**VIT_10s0003g01240 (14-3-3 domain-containing protein), Vitis vinifera**

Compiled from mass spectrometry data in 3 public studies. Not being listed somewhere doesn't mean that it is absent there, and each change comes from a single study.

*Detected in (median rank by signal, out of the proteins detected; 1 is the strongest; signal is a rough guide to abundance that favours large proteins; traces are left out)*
leaf petiole | no. 180 of 3900 (1 study)
leaf petiole (Vitis vinifera with Grapevine red blotch virus) | no. 260 of 4000 (1 study)
berry skin | no. 420 of 1000 (1 study)
berry mesocarp | no. 550 of 1400 (1 study)
leaf | no. 830 of 2900 (1 study)
leaf (Vitis vinifera with Grapevine red blotch virus) | no. 940 of 3000 (1 study)
berry skin (Vitis vinifera with Vitis berlandieri with Vitis riparia) | no. 570 of 1000 (1 study)
berry skin (Vitis vinifera with Vitis labrusca) | no. 540 of 820 (1 study)
young leaf | no. 1000 of 2400 (1 study)
young leaf (Vitis vinifera with Grapevine red blotch virus) | no. 1200 of 2400 (1 study)

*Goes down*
post-veraison vs pre-veraison, in berry mesocarp of Niagara Rosada grapevine: 2.9x (n=3)
post-veraison vs veraison, in berry mesocarp of Niagara Rosada grapevine: 1.9x (n=3)